**XTH31 (Xyloglucan endotransglucosylase/hydrolase protein 31) in Arabidopsis thaliana [P93046]**

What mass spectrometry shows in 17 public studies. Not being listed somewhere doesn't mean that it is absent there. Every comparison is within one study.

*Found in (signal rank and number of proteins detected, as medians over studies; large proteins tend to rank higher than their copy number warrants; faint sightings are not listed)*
* leaf [#1600 of 4300 (1 study)]
* seed [#940 of 1400 (1 study)]
* seedling [#2000 of 4900 (5 studies, 910 to 2800)]
* root [#2900 of 6200 (4 studies, 1900 to 4100)]
* whole plant [#5500 of 10000 (1 study)]

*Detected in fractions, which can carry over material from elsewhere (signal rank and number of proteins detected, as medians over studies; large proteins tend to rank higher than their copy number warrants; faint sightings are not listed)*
* root, plasma membrane [#1300 of 4800 (1 study)]

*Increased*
* cold acclimation vs non-acclimated [apoplastic cell wall-associated proteins extracted with CaCl2 from rosettes of Arabidopsis thaliana accession Col-0]: 8.1x (n=4)
* cold acclimation vs non-acclimated [apoplastic cell wall-associated proteins extracted with CaCl2 from rosettes of Arabidopsis thaliana accession N14]: 2x (n=4)
* 48 h vs 26 h after imbibition [seeds of Arabidopsis thaliana Col-0]: 5x (n=3)
* imbibed (48 h) vs after-ripened seeds, monosomal fraction [seeds of Arabidopsis thaliana accession Col-0]: quantified only in Col IM mono (n=3)
* 8 h white light vs 0 h (etiolated) [whole seedlings of Arabidopsis thaliana Col-0 grown 3 days in the dark]: 2.3x (n=3)
* 12 h white light vs 0 h (etiolated) [whole seedlings of Arabidopsis thaliana Col-0 grown 3 days in the dark]: 3.9x (n=3)
* 24 h white light vs 0 h (etiolated) [whole seedlings of Arabidopsis thaliana Col-0 grown 3 days in the dark]: 3x (n=3)
* 48 h white light vs 0 h (etiolated) [whole seedlings of Arabidopsis thaliana Col-0 grown 3 days in the dark]: 2.9x (n=3); this study has 2 more such comparisons
* lon1-1 mutant vs wild type Col-0 [8-day-old dark-grown seedlings of Arabidopsis thaliana]: 1.8x (n=3)

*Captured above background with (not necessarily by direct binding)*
* AHA-labelled click enrichment vs no-AHA control [click-enriched newly synthesized proteins from Arabidopsis thaliana seedlings]: 3.7x (n=4)